# ANXA3 – Annexin, Cavia porcellus

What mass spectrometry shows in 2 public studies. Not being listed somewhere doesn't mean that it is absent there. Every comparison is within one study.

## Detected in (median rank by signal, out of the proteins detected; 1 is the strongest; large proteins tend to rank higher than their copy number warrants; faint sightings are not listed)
choroid — rank 130 of 6700 (1 study)
sclera — rank 190 of 6100 (1 study)
cochlea — rank 230 of 1300 (1 study)